== Proteome of heart tissue from PBS-injected C57BL/6 mice after whole-body tissue clearing (rows 1–279 of 4478) ==

These mice received a PBS injection as the control arm of a study on where lipid nanoparticles carrying mRNA travel in the body. Whole mouse bodies were optically cleared with organic solvents for light-sheet imaging. Small needle punches were then taken from the left wall, the middle wall (the septum between the ventricles) and the right wall of the heart and analysed by label-free proteomics.

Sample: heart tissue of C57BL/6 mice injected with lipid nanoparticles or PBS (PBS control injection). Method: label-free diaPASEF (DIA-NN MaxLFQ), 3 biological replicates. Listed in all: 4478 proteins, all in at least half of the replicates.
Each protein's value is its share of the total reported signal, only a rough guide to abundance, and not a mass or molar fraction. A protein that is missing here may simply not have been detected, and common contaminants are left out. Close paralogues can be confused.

gene name	protein name	abundance (%)
Myh3/Myh8/Myh6/…	Myosin-3	2.6
Myh6/Myh7	Myosin-6	1.8
Actn2	Alpha-actinin-2	1.4
Actg2/Acta1	Actin, gamma-enteric smooth muscle	1.4
H4c1	Histone H4	1.4
Tpm1	Tropomyosin alpha-1 chain	1.3
Mdh2	Malate dehydrogenase, mitochondrial	1.2
Des	Desmin	1.2
H2bc18	Histone H2B type 2-B	1.1
Mybpc3	Myosin-binding protein C, cardiac-type	1.1
Myl3	Myosin light chain 3	1.1
Myh7b/Myh3/Myh8/…	Myosin-7B	1.1
Tnnt2	Troponin T, cardiac muscle	0.94
Ttn	Titin	0.91
Nipsnap2	Protein NipSnap homolog 2	0.85
Slc25a4	ADP/ATP translocase 1	0.85
Idh2	Isocitrate dehydrogenase [NADP], mitochondrial	0.81
Atp5pb	ATP synthase peripheral stalk subunit b, mitochondrial	0.77
Acaa2	3-ketoacyl-CoA thiolase, mitochondrial	0.67
Atp2a2	Sarcoplasmic/endoplasmic reticulum calcium ATPase 2	0.67
Ckm	Creatine kinase M-type	0.66
Ubb/Ubc/Rps27a/…	Polyubiquitin-B	0.59
Cs	Citrate synthase, mitochondrial	0.59
Ndufa13	NADH dehydrogenase [ubiquinone] 1 alpha subcomplex subunit 13	0.58
Got2	Aspartate aminotransferase, mitochondrial	0.58
Acta1	Actin, alpha skeletal muscle	0.57
Atp5f1b	ATP synthase F(1) complex catalytic subunit beta, mitochondrial	0.57
Atp5f1c	ATP synthase F(1) complex subunit gamma, mitochondrial	0.55
Decr1	2,4-dienoyl-CoA reductase [(3E)-enoyl-CoA-producing], mitochondrial	0.53
Phb2	Prohibitin-2	0.52
Eef1a1/Eef1a2	Elongation factor 1-alpha 1	0.52
Aco2	Aconitate hydratase, mitochondrial	0.52
Aldoa	Fructose-bisphosphate aldolase A	0.5
Hadha	Trifunctional enzyme subunit alpha, mitochondrial	0.5
Mb	Myoglobin	0.49
Hadhb	Trifunctional enzyme subunit beta, mitochondrial	0.47
Atp5f1a	ATP synthase F(1) complex subunit alpha, mitochondrial	0.47
Mdh1	Malate dehydrogenase, cytoplasmic	0.46
Immt	MICOS complex subunit Mic60	0.45
Gm10358	Glyceraldehyde-3-phosphate dehydrogenase	0.44
Uqcrc1	Cytochrome b-c1 complex subunit 1, mitochondrial	0.44
Cryab	Alpha-crystallin B chain	0.44
H1-1	Histone H1.1	0.43
Ndufa5	NADH dehydrogenase [ubiquinone] 1 alpha subcomplex subunit 5	0.42
Eef1a2	Elongation factor 1-alpha 2	0.42
Ndufa4	Cytochrome c oxidase subunit NDUFA4	0.41
Acsl1	Long-chain-fatty-acid--CoA ligase 1	0.41
Ogdh	2-oxoglutarate dehydrogenase complex component E1	0.4
Uqcrc2	Cytochrome b-c1 complex subunit 2, mitochondrial	0.39
Ckmt2	Creatine kinase S-type, mitochondrial	0.39
Col1a2	Collagen alpha-2(I) chain	0.37
Etfb	Electron transfer flavoprotein subunit beta	0.37
Ndufs2	NADH dehydrogenase [ubiquinone] iron-sulfur protein 2, mitochondrial	0.37
Idh3a	Isocitrate dehydrogenase [NAD] subunit alpha, mitochondrial	0.36
Ndufs7	NADH dehydrogenase [ubiquinone] iron-sulfur protein 7, mitochondrial	0.36
Vim	Vimentin	0.34
Acadl	Long-chain specific acyl-CoA dehydrogenase, mitochondrial	0.34
Ldha	L-lactate dehydrogenase A chain	0.33
Vcl	Vinculin	0.33
Tnni3	Troponin I, cardiac muscle	0.33
Srl	Sarcalumenin	0.32
Prdx5	Peroxiredoxin-5, mitochondrial	0.32
Pygm	Glycogen phosphorylase, muscle form	0.32
Etfdh	Electron transfer flavoprotein-ubiquinone oxidoreductase, mitochondrial	0.31
Myom1	Myomesin-1	0.31
Slc25a11	Mitochondrial 2-oxoglutarate/malate carrier protein	0.31
Ndufs1	NADH-ubiquinone oxidoreductase 75 kDa subunit, mitochondrial	0.31
Acadvl	Very long-chain specific acyl-CoA dehydrogenase, mitochondrial	0.31
Atp5pd	ATP synthase peripheral stalk subunit d, mitochondrial	0.3
Cox5b	Cytochrome c oxidase subunit 5B, mitochondrial	0.3
Nme1/Nme2	Nucleoside diphosphate kinase A	0.3
Ak1	Adenylate kinase isoenzyme 1	0.3
Ndufs3	NADH dehydrogenase [ubiquinone] iron-sulfur protein 3, mitochondrial	0.3
Myom2	Myomesin 2	0.29
Ndufv1	NADH dehydrogenase [ubiquinone] flavoprotein 1, mitochondrial	0.29
Sdhb	Succinate dehydrogenase [ubiquinone] iron-sulfur subunit, mitochondrial	0.28
H1-4	Histone H1.4	0.28
Cyp2u1	Cytochrome P450 2U1	0.27
Sdha	Succinate dehydrogenase [ubiquinone] flavoprotein subunit, mitochondrial	0.27
Eno3	Beta-enolase	0.27
Col4a1	Collagen alpha-1(IV) chain	0.27
Ndufa9	NADH dehydrogenase [ubiquinone] 1 alpha subcomplex subunit 9, mitochondrial	0.27
Lama2	Laminin subunit alpha-2	0.26
Acadm	Medium-chain specific acyl-CoA dehydrogenase, mitochondrial	0.26
Mtatp8	ATP synthase F(0) complex subunit 8	0.25
Ldhb	L-lactate dehydrogenase B chain	0.25
Hspa9	Stress-70 protein, mitochondrial	0.24
Hadh	Hydroxyacyl-coenzyme A dehydrogenase, mitochondrial	0.24
Tnnc1	Troponin C, slow skeletal and cardiac muscles	0.24
Cox4i1	Cytochrome c oxidase subunit 4 isoform 1, mitochondrial	0.24
Tufm	Elongation factor Tu, mitochondrial	0.23
Atp5po	ATP synthase peripheral stalk subunit OSCP, mitochondrial	0.23
Actb/Actg1	Actin, cytoplasmic 1	0.23
Vdac1	Non-selective voltage-gated ion channel VDAC1	0.23
Slc25a3	Solute carrier family 25 member 3	0.23
Cycs	Cytochrome c, somatic	0.23
Lamc1	Laminin subunit gamma-1	0.23
Gpi	Glucose-6-phosphate isomerase	0.23
Slc25a5	ADP/ATP translocase 2	0.23
Csrp3	Cysteine and glycine-rich protein 3	0.22
Fhl2	Four and a half LIM domains protein 2	0.22
Ivd	Isovaleryl-CoA dehydrogenase, mitochondrial	0.22
Cpt1b	Carnitine O-palmitoyltransferase 1, muscle isoform	0.22
Alb	Albumin	0.21
Sptan1	Spectrin alpha chain, non-erythrocytic 1	0.21
Cpt2	Carnitine O-palmitoyltransferase 2, mitochondrial	0.21
Phb1	Prohibitin 1	0.21
Sdhc	Succinate dehydrogenase cytochrome b560 subunit, mitochondrial	0.2
Sucla2	Succinate--CoA ligase [ADP-forming] subunit beta, mitochondrial	0.2
Ndufb6	NADH dehydrogenase [ubiquinone] 1 beta subcomplex subunit 6	0.2
Samm50	Sorting and assembly machinery component 50 homolog	0.2
Uqcrb	Cytochrome b-c1 complex subunit 7	0.2
Myl2	Myosin regulatory light chain 2, ventricular/cardiac muscle isoform	0.19
Myh13	Myosin, heavy polypeptide 13, skeletal muscle	0.19
Suclg1	Succinate--CoA ligase [ADP/GDP-forming] subunit alpha, mitochondrial	0.19
Pdha1	Pyruvate dehydrogenase E1 component subunit alpha, somatic form, mitochondrial	0.19
Lmna	Prelamin-A/C	0.18
Trim72	Tripartite motif-containing protein 72	0.18
Hsp90ab1	Heat shock protein HSP 90-beta	0.18
Mif	Macrophage migration inhibitory factor	0.18
Idh3g	Isocitrate dehydrogenase [NAD] subunit gamma 1, mitochondrial	0.18
Tpi1	Triosephosphate isomerase	0.18
Ndufv2	NADH dehydrogenase [ubiquinone] flavoprotein 2, mitochondrial	0.17
Nid1	Nidogen-1	0.17
Col6a3	Collagen, type VI, alpha 3	0.17
Chchd3	MICOS complex subunit Mic19	0.17
Ndufa10	NADH dehydrogenase [ubiquinone] 1 alpha subcomplex subunit 10, mitochondrial	0.17
Uqcrq	Cytochrome b-c1 complex subunit 8	0.17
Ppif	Peptidyl-prolyl cis-trans isomerase F, mitochondrial	0.17
Col4a2	Collagen alpha-2(IV) chain	0.17
Dsp	Desmoplakin	0.16
Sod2	Superoxide dismutase [Mn], mitochondrial	0.16
Col6a1	Collagen alpha-1(VI) chain	0.15
Vdac2	Non-selective voltage-gated ion channel VDAC2	0.15
Myoz2	Myozenin-2	0.15
Hspg2	Basement membrane-specific heparan sulfate proteoglycan core protein	0.15
Atp5me	ATP synthase F(0) complex subunit e, mitochondrial	0.15
Lrpprc	Leucine-rich PPR motif-containing protein, mitochondrial	0.15
Pgk1	Phosphoglycerate kinase 1	0.14
Gstm1	Glutathione S-transferase Mu 1	0.14
Fh	Fumarate hydratase, mitochondrial	0.13
Ywhag	14-3-3 protein gamma	0.13
Atp5f1d	ATP synthase F(1) complex subunit delta, mitochondrial	0.13
Opa1	Dynamin-like GTPase OPA1, mitochondrial	0.13
Hspe1	10 kDa heat shock protein, mitochondrial	0.13
Pygb	Glycogen phosphorylase, brain form	0.13
Myh8/Myh6/Myh4/…	Myosin-8	0.13
Tuba1c	Tubulin alpha-1C chain	0.13
Ndufa2	NADH dehydrogenase [ubiquinone] 1 alpha subcomplex subunit 2	0.13
Lamb2	Laminin subunit beta-2	0.13
Echs1	Enoyl-CoA hydratase, mitochondrial	0.13
Anxa6	Annexin A6	0.13
Aldh2	Aldehyde dehydrogenase, mitochondrial	0.12
Lamb1	Laminin subunit beta-1	0.12
Sptbn1	Spectrin beta chain, non-erythrocytic 1	0.12
Eef2	Elongation factor 2	0.12
Ndufa8	NADH dehydrogenase [ubiquinone] 1 alpha subcomplex subunit 8	0.12
Etfa	Electron transfer flavoprotein subunit alpha, mitochondrial	0.12
Dlat	Dihydrolipoyllysine-residue acetyltransferase component of pyruvate dehydrogenase complex, mitochondrial	0.12
Col4a3	Collagen alpha-3(IV) chain	0.12
Eci1	Enoyl-CoA delta isomerase 1, mitochondrial	0.12
Acads	Short-chain specific acyl-CoA dehydrogenase, mitochondrial	0.12
Flnc	Filamin-C	0.12
Cox5a	Cytochrome c oxidase subunit 5A, mitochondrial	0.12
H1-0	Histone H1.0	0.12
Akr1b1	Aldo-keto reductase family 1 member B1	0.11
Bsg	Basigin	0.11
Hbb-b1/Hbb-b2	Hemoglobin subunit beta-1	0.11
Ndufs8	NADH dehydrogenase [ubiquinone] iron-sulfur protein 8, mitochondrial	0.11
Crat	Carnitine O-acetyltransferase	0.11
Mtnd4	NADH-ubiquinone oxidoreductase chain 4	0.11
Ndufb4	NADH dehydrogenase [ubiquinone] 1 beta subcomplex subunit 4	0.11
Fbn1	Fibrillin-1	0.11
Ywhae	14-3-3 protein epsilon	0.11
Hbb-bs	Beta-globin	0.11
Ehd4	EH domain-containing protein 4	0.11
Oat	Ornithine aminotransferase, mitochondrial	0.1
Glo1	Lactoylglutathione lyase	0.1
Apoo	MICOS complex subunit Mic26	0.1
Aldh6a1	Methylmalonate-semialdehyde/malonate-semialdehyde dehydrogenase [acylating], mitochondrial	0.1
Col6a2	Collagen alpha-2(VI) chain	0.1
Pfkm	ATP-dependent 6-phosphofructokinase, muscle type	0.1
Prdx1	Peroxiredoxin-1	0.1
H1-2/H1-3	Histone H1.2	0.099
Nme2	Nucleoside diphosphate kinase B	0.098
Ywhaz	14-3-3 protein zeta/delta	0.098
Ryr2	Ryanodine receptor 2	0.097
Hspd1	60 kDa heat shock protein, mitochondrial	0.097
Mtco1	Cytochrome c oxidase subunit 1	0.093
Fgg	Fibrinogen gamma chain	0.093
Oxct1	Succinyl-CoA:3-ketoacid coenzyme A transferase 1, mitochondrial	0.092
Acot1/Acot2	Acyl-coenzyme A thioesterase 1	0.091
Ndufs4	NADH dehydrogenase [ubiquinone] iron-sulfur protein 4, mitochondrial	0.09
Acot2	Acyl-coenzyme A thioesterase 2, mitochondrial	0.088
Acad10	Acyl-CoA dehydrogenase family member 10	0.087
Txn	Thioredoxin	0.087
Pgam2	Phosphoglycerate mutase 2	0.087
Slc25a12	Electrogenic aspartate/glutamate antiporter SLC25A12, mitochondrial	0.086
Hspa2/Hspa8	Heat shock-related 70 kDa protein 2	0.086
Slc25a20	Mitochondrial carnitine/acylcarnitine carrier protein	0.085
Tmem143	Transmembrane protein 143	0.085
Hspb1	Heat shock protein beta-1	0.085
Cox6b1	Cytochrome c oxidase subunit 6B1	0.085
Pkp2	Plakophilin-2	0.085
Macrod1	ADP-ribose glycohydrolase MACROD1	0.084
Hk1	Hexokinase-1	0.083
Actn4	Alpha-actinin-4	0.082
Lap3	Cytosol aminopeptidase	0.082
Hmgb1	High mobility group protein B1	0.081
Acss1	Acetyl-coenzyme A synthetase 2-like, mitochondrial	0.081
Grpel1	GrpE protein homolog 1, mitochondrial	0.08
Pdlim5	PDZ and LIM domain protein 5	0.08
Dbt	Lipoamide acyltransferase component of branched-chain alpha-keto acid dehydrogenase complex, mitochondrial	0.079
Cavin2	Caveolae-associated protein 2	0.079
Pkm	Pyruvate kinase PKM	0.078
Ndufb5	NADH dehydrogenase [ubiquinone] 1 beta subcomplex subunit 5, mitochondrial	0.078
Adprhl1	Inactive ADP-ribosyltransferase ARH2	0.078
Prelp	Prolargin	0.077
Cavin1	Caveolae-associated protein 1	0.077
Lonp1	Lon protease homolog, mitochondrial	0.076
Cyc1	Cytochrome c1, heme protein, mitochondrial	0.075
Atp2a1	Sarcoplasmic/endoplasmic reticulum calcium ATPase 1	0.073
Uqcrfs1	Cytochrome b-c1 complex subunit Rieske, mitochondrial	0.073
Ndufb10	NADH dehydrogenase [ubiquinone] 1 beta subcomplex subunit 10	0.072
Camk2d	Calcium/calmodulin-dependent protein kinase type II subunit delta	0.072
Acot13	Acyl-coenzyme A thioesterase 13	0.072
Coq9	Ubiquinone biosynthesis protein COQ9, mitochondrial	0.071
Prkaca/Prkacb	cAMP-dependent protein kinase catalytic subunit alpha	0.071
Slc25a13	Electrogenic aspartate/glutamate antiporter SLC25A13, mitochondrial	0.071
Hint2	Adenosine 5'-monophosphoramidase HINT2	0.071
Tf	Serotransferrin	0.071
Myh9	Myosin-9	0.071
Hk2	Hexokinase-2	0.07
Ndufb8	NADH dehydrogenase [ubiquinone] 1 beta subcomplex subunit 8, mitochondrial	0.07
Acyp2	Acylphosphatase-2	0.07
Hba	Hemoglobin subunit alpha	0.07
Afg1l	AFG1-like ATPase	0.069
Bcat2	Branched-chain-amino-acid aminotransferase, mitochondrial	0.069
Sorbs2	Sorbin and SH3 domain-containing protein 2	0.068
C3	Complement C3	0.068
Cps1	Carbamoyl-phosphate synthase [ammonia], mitochondrial	0.068
Ldb3	LIM domain-binding protein 3	0.068
Hsd17b10	3-hydroxyacyl-CoA dehydrogenase type-2	0.067
Ppia	Peptidyl-prolyl cis-trans isomerase A	0.067
Cox7c	Cytochrome c oxidase subunit 7C, mitochondrial	0.067
Pdxk	Pyridoxal kinase	0.066
Ube2l3	Ubiquitin-conjugating enzyme E2 L3	0.066
Plec	Plectin	0.065
Dld	Dihydrolipoyl dehydrogenase, mitochondrial	0.065
Atp5mk	ATP synthase F(0) complex subunit k, mitochondrial	0.064
Mbp	Myelin basic protein	0.064
Tuba4a/Tuba1c/Tuba8	Tubulin alpha-4A chain	0.064
Ephx2	Bifunctional epoxide hydrolase 2	0.063
Ube2v2	Ubiquitin-conjugating enzyme E2 variant 2	0.063
Vdac3	Non-selective voltage-gated ion channel VDAC3	0.063
Ca3	Carbonic anhydrase 3	0.063
Trap1	Heat shock protein 75 kDa, mitochondrial	0.063
Cltc	Clathrin heavy chain 1	0.062
Prdx3	Thioredoxin-dependent peroxide reductase, mitochondrial	0.062
Fabp4	Fatty acid-binding protein, adipocyte	0.062
Col3a1	Collagen alpha-1(III) chain	0.062
Mccc2	Methylcrotonoyl-CoA carboxylase beta chain, mitochondrial	0.062
Scp2	Sterol carrier protein 2	0.061
Acadsb	Short/branched chain specific acyl-CoA dehydrogenase, mitochondrial	0.061
Hhatl	Protein-cysteine N-palmitoyltransferase HHAT-like protein	0.06
H3c1/H3c2	Histone H3.1	0.06
Dcn	Decorin	0.06
Jup	Junction plakoglobin	0.059
Eef1g	Elongation factor 1-gamma	0.059
Mccc1	Methylcrotonoyl-CoA carboxylase subunit alpha, mitochondrial	0.058
Capzb	F-actin-capping protein subunit beta	0.058
Ak3	GTP:AMP phosphotransferase AK3, mitochondrial	0.057
Prdx2	Peroxiredoxin-2	0.057
Ran	GTP-binding nuclear protein Ran	0.056
Dhrs4	Dehydrogenase/reductase SDR family member 4	0.056
Eif1/Eif1b	Eukaryotic translation initiation factor 1	0.056
Dmd	Dystrophin	0.055
Itgb1	Integrin beta-1	0.055
Ywhah	14-3-3 protein eta	0.054

Contractile proteins lead the list: myosin heavy chains, alpha-actinin-2, desmin, cardiac troponin T and cardiac myosin-binding protein C. Close behind are mitochondrial enzymes of the citric acid cycle, fatty-acid oxidation and ATP synthesis, along with myoglobin and muscle creatine kinase, as expected for cardiomyocyte-rich tissue. Several rows are peptide groups shared among related isoforms, such as the top myosin heavy chain group, which includes cardiac Myh6, so the leading gene name does not always identify the isoform present. Values are each protein's share of the total measured protein signal, not absolute amounts. The replicates are several punches taken from the hearts of only three mice, so they are not independent animals.